# Neutral lipids and ceramides in human MCF-7 breast cancer cells after 7 days of 200 nM palbociclib versus DMSO

MCF-7 cells are estrogen receptor-positive human breast cancer cells. They were treated for 7 days with 200 nM palbociclib, a CDK4/6 inhibitor that holds cells in G1, or with DMSO vehicle. Triacylglycerols are reported as one identified fatty acid plus the summed composition of the remaining two chains.

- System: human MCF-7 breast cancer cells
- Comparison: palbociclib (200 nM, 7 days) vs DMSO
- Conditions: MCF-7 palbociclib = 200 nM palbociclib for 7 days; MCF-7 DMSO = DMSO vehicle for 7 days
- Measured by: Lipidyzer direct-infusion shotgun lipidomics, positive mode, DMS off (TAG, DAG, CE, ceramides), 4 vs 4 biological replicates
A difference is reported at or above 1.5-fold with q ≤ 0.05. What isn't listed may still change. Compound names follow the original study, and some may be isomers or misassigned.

Of 455 compounds compared, 183 were higher and 26 lower in “MCF-7 palbociclib” than in “MCF-7 DMSO”.

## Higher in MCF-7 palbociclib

| Compound | Factor | Replicates agreeing |
| --- | --- | --- |
| CE 24:1 | 6× | 4/4 |
| CE 22:1 | 4.1× | 4/4 |
| TG 20:4_36:0 | 3.5× | 4/4 |
| TG 16:0_40:1 | 3.4× | 4/4 |
| TG 20:3_36:1 | 3.4× | 4/4 |
| TG 18:0_38:4 | 3.3× | 4/4 |
| TG 20:4_34:0 | 3.2× | 4/4 |
| TG 20:4_36:1 | 3.1× | 4/4 |
| TG 20:3_34:0 | 3.1× | 4/4 |
| TG 18:2_38:1 | 2.9× | 4/4 |
| TG 18:1_40:1 | 2.9× | 4/4 |
| TG 20:4_38:2 | 2.9× | 4/4 |
| TG 18:0_36:3 | 2.9× | 4/4 |
| CE 24:0 | 2.8× | 4/4 |
| TG 16:0_38:4 | 2.8× | 4/4 |
| CE 22:4 | 2.7× | 4/4 |
| TG 22:4_34:0 | 2.7× | 4/4 |
| TG 20:3_34:1 | 2.6× | 4/4 |
| TG 18:1_38:0 | 2.6× | 4/4 |
| TG 20:4_38:4 | 2.6× | 4/4 |
| TG 18:0_38:3 | 2.6× | 4/4 |
| TG 20:1_36:4 | 2.6× | 4/4 |
| TG 20:4_36:3 | 2.6× | 4/4 |
| TG 16:0_42:6 | 2.6× | 4/4 |
| TG 18:0_40:6 | 2.6× | 4/4 |
| TG 16:0_42:7 | 2.6× | 4/4 |
| TG 20:1_36:3 | 2.5× | 4/4 |
| TG 16:0_38:1 | 2.5× | 4/4 |
| TG 20:0_36:3 | 2.5× | 4/4 |
| TG 18:2_36:1 | 2.5× | 4/4 |
| TG 20:0_34:1 | 2.5× | 4/4 |
| TG 18:2_34:0 | 2.5× | 4/4 |
| TG 20:3_32:0 | 2.4× | 4/4 |
| TG 22:5_34:0 | 2.4× | 4/4 |
| TG 20:4_34:1 | 2.4× | 4/4 |
| CE 22:5 | 2.4× | 4/4 |
| TG 18:0_38:2 | 2.4× | 4/4 |
| TG 16:0_38:3 | 2.4× | 4/4 |
| TG 16:0_40:2 | 2.4× | 4/4 |
| TG 20:3_36:2 | 2.4× | 4/4 |
| TG 18:2_38:4 | 2.4× | 4/4 |
| TG 22:5_32:0 | 2.4× | 4/4 |
| TG 18:0_38:5 | 2.4× | 4/4 |
| TG 18:0_36:1 | 2.4× | 4/4 |
| TG 16:0_38:5 | 2.4× | 4/4 |
| TG 16:0_40:5 | 2.4× | 4/4 |
| TG 20:2_34:0 | 2.4× | 4/4 |
| TG 18:1_38:4 | 2.4× | 4/4 |
| TG 22:5_36:1 | 2.4× | 4/4 |
| TG 20:0_36:2 | 2.3× | 4/4 |
| TG 16:0_40:6 | 2.3× | 4/4 |
| TG 20:4_32:0 | 2.3× | 4/4 |
| TG 22:4_32:0 | 2.3× | 4/4 |
| TG 20:1_34:0 | 2.3× | 4/4 |
| TG 16:0_38:0 | 2.3× | 4/4 |
| TG 16:0_36:3 | 2.3× | 4/4 |
| TG 18:0_34:1 | 2.3× | 4/4 |
| TG 18:2_38:2 | 2.2× | 4/4 |
| TG 16:0_40:3 | 2.2× | 4/4 |
| TG 16:0_39:1 | 2.2× | 4/4 |
| TG 16:0_40:4 | 2.2× | 4/4 |
| TG 20:1_36:1 | 2.2× | 4/4 |
| TG 22:5_34:1 | 2.2× | 4/4 |
| TG 18:0_36:2 | 2.2× | 4/4 |
| TG 20:3_36:3 | 2.1× | 4/4 |
| TG 16:0_36:1 | 2.1× | 4/4 |
| TG 22:4_34:1 | 2.1× | 4/4 |
| TG 16:1_36:0 | 2.1× | 4/4 |
| TG 16:0_38:2 | 2.1× | 4/4 |
| TG 18:2_32:0 | 2.1× | 4/4 |
| TG 18:2_38:3 | 2.1× | 4/4 |
| TG 20:4_36:2 | 2.1× | 4/4 |
| TG 18:0_35:1 | 2.1× | 4/4 |
| TG 20:4_35:1 | 2.1× | 4/4 |
| TG 18:1_38:3 | 2.1× | 4/4 |
| TG 20:2_36:1 | 2.1× | 4/4 |
| TG 20:2_36:3 | 2× | 4/4 |
| TG 20:0_32:0 | 2× | 4/4 |
| TG 20:1_34:1 | 2× | 4/4 |
| TG 18:1_36:1 | 2× | 4/4 |
| CE 20:2 | 2× | 4/4 |
| TG 18:1_40:4 | 2× | 4/4 |
| TG 20:2_32:0 | 2× | 4/4 |
| TG 18:0_34:3 | 2× | 4/4 |
| TG 18:2_34:1 | 2× | 4/4 |
| TG 16:0_40:8 | 2× | 4/4 |
| TG 20:3_30:0 | 2× | 4/4 |
| CE 20:1 | 2× | 4/4 |
| TG 18:1_40:2 | 2× | 4/4 |
| TG 20:3_32:1 | 2× | 4/4 |
| TG 20:1_32:0 | 2× | 4/4 |
| TG 18:1_36:3 | 2× | 4/4 |
| TG 16:0_34:1 | 1.9× | 4/4 |
| TG 16:0_35:1 | 1.9× | 4/4 |
| TG 18:1_34:0 | 1.9× | 4/4 |
| TG 16:0_37:2 | 1.9× | 4/4 |
| TG 18:0_33:1 | 1.9× | 4/4 |
| TG 18:0_34:2 | 1.9× | 4/4 |
| TG 22:5_36:3 | 1.9× | 4/4 |
| TG 20:0_32:1 | 1.9× | 4/4 |
| TG 16:0_37:3 | 1.9× | 4/4 |
| TG 18:0_32:0 | 1.9× | 4/4 |
| Cer 18:0;O2/24:0 | 1.9× | 4/4 |
| TG 18:1_38:5 | 1.9× | 4/4 |
| TG 18:0_36:4 | 1.9× | 4/4 |
| TG 20:0_34:2 | 1.9× | 4/4 |
| TG 16:1_38:4 | 1.8× | 4/4 |
| TG 20:2_34:1 | 1.8× | 4/4 |
| TG 20:5_32:0 | 1.8× | 4/4 |
| TG 16:0_35:2 | 1.8× | 4/4 |
| TG 18:2_35:1 | 1.8× | 4/4 |
| TG 16:0_36:4 | 1.8× | 4/4 |
| TG 16:0_32:0 | 1.8× | 4/4 |
| TG 16:0_34:0 | 1.8× | 4/4 |
| TG 16:0_36:2 | 1.8× | 4/4 |
| TG 16:0_37:1 | 1.8× | 4/4 |
| TG 18:1_40:5 | 1.8× | 4/4 |
| TG 18:0_32:1 | 1.8× | 4/4 |
| TG 18:2_36:3 | 1.8× | 4/4 |
| TG 15:0_36:1 | 1.8× | 4/4 |
| TG 20:1_36:2 | 1.8× | 4/4 |
| TG 22:5_36:2 | 1.7× | 4/4 |
| TG 20:3_34:2 | 1.7× | 4/4 |
| TG 16:1_34:0 | 1.7× | 4/4 |
| TG 18:2_38:5 | 1.7× | 4/4 |
| TG 20:4_33:1 | 1.7× | 4/4 |
| TG 18:0_38:6 | 1.7× | 4/4 |
| TG 18:2_36:0 | 1.7× | 4/4 |
| TG 18:1_32:0 | 1.7× | 4/4 |
| TG 16:0_33:1 | 1.7× | 4/4 |
| TG 18:1_38:2 | 1.7× | 4/4 |
| TG 18:0_31:0 | 1.7× | 4/4 |
| TG 22:4_30:0 | 1.7× | 4/4 |
| Cer 18:1;O2/24:0 | 1.7× | 4/4 |
| TG 22:4_36:2 | 1.7× | 4/4 |
| TG 18:2_36:2 | 1.7× | 4/4 |
| TG 20:5_34:0 | 1.7× | 4/4 |
| TG 20:4_36:4 | 1.7× | 4/4 |
| TG 18:1_34:1 | 1.7× | 4/4 |
| TG 18:1_37:2 | 1.7× | 4/4 |
| TG 17:0_36:1 | 1.7× | 4/4 |
| TG 18:1_35:1 | 1.7× | 4/4 |
| Cer 18:1;O2/26:0 | 1.7× | 4/4 |
| TG 16:0_34:3 | 1.7× | 4/4 |
| TG 20:2_36:2 | 1.6× | 4/4 |
| TG 14:0_38:4 | 1.6× | 4/4 |
| TG 22:5_30:0 | 1.6× | 4/4 |
| HexCer with a 26:0 acyl chain | 1.6× | 4/4 |
| TG 16:1_36:1 | 1.6× | 4/4 |
| TG 18:1_36:4 | 1.6× | 4/4 |
| TG 18:0_30:0 | 1.6× | 4/4 |
| TG 18:2_37:1 | 1.6× | 4/4 |
| TG 18:1_36:0 | 1.6× | 4/4 |
| TG 18:1_37:3 | 1.6× | 4/4 |
| TG 22:5_32:1 | 1.6× | 4/4 |
| TG 20:3_38:5 | 1.6× | 4/4 |
| TG 18:2_39:1 | 1.6× | 4/4 |
| TG 20:4_30:0 | 1.6× | 4/4 |
| TG 20:5_36:1 | 1.6× | 4/4 |
| Cer 18:0;O2/22:0 | 1.6× | 4/4 |
| TG 20:5_34:1 | 1.6× | 4/4 |
| TG 14:0_38:3 | 1.6× | 4/4 |
| TG 20:4_32:1 | 1.6× | 4/4 |
| TG 20:1_34:3 | 1.6× | 4/4 |
| TG 15:0_34:0 | 1.6× | 4/4 |
| TG 15:0_34:1 | 1.6× | 4/4 |
| TG 17:0_36:3 | 1.6× | 4/4 |
| TG 18:0_33:0 | 1.6× | 4/4 |
| HexCer with a 24:0 acyl chain | 1.6× | 4/4 |
| TG 16:1_38:3 | 1.6× | 4/4 |
| TG 20:2_32:1 | 1.6× | 4/4 |
| TG 15:0_36:3 | 1.5× | 4/4 |
| CE 14:1 | 1.5× | 4/4 |
| TG 16:0_33:0 | 1.5× | 4/4 |
| TG 20:1_32:1 | 1.5× | 4/4 |
| TG 18:1_33:1 | 1.5× | 4/4 |
| TG 14:0_36:0 | 1.5× | 4/4 |
| TG 20:0_32:2 | 1.5× | 4/4 |
| TG 16:0_30:0 | 1.5× | 4/4 |
| TG 16:1_32:0 | 1.5× | 4/4 |
| TG 16:0_32:1 | 1.5× | 4/4 |
| TG 16:0_34:2 | 1.5× | 4/4 |
| TG 20:5_36:2 | 1.5× | 4/4 |

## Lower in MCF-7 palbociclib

| Name | Factor | Replicates agreeing |
| --- | --- | --- |
| TG 18:2_33:3 | 2.6× | 4/4 |
| TG 14:0_28:1 | 2.4× | 4/4 |
| TG 16:1_28:1 | 2.2× | 4/4 |
| TG 18:1_30:2 | 2.1× | 4/4 |
| DG 18:1_22:6 | 2.1× | 4/4 |
| TG 18:1_28:2 | 2.1× | 4/4 |
| DG 14:1_18:1 | 2× | 4/4 |
| DG 16:1_16:1 | 2× | 4/4 |
| DG 16:1_18:1 | 2× | 4/4 |
| DG 14:0_14:0 | 1.9× | 4/4 |
| TG 18:2_33:0 | 1.9× | 4/4 |
| DG 18:1_20:5 | 1.8× | 2/2 |
| TG 16:1_32:2 | 1.8× | 4/4 |
| DG 14:0_16:1 | 1.7× | 4/4 |
| TG 22:6_30:1 | 1.7× | 4/4 |
| TG 14:1_34:2 | 1.7× | 4/4 |
| Hex2Cer 16:0 | 1.7× | 4/4 |
| TG 12:0_34:2 | 1.6× | 4/4 |
| DG 16:0_22:6 | 1.6× | 4/4 |
| TG 18:2_35:0 | 1.6× | 4/4 |
| TG 18:1_28:1 | 1.6× | 4/4 |
| TG 18:2_40:7 | 1.6× | 4/4 |
| TG 18:2_30:2 | 1.5× | 4/4 |
| DG 12:0_18:1 | 1.5× | 2/2 |
| HexCer with a 22:1 acyl chain | 1.5× | 4/4 |
| TG 16:1_30:1 | 1.5× | 4/4 |

Cholesteryl esters of very long monounsaturated fatty acids lead the rise, with CE 24:1 up six-fold and CE 22:1 up four-fold. Polyunsaturated triacylglycerols with 20:3, 20:4 or 22:5 chains also rise. Diacylglycerols and short-chain triacylglycerols with monounsaturated chains fall modestly.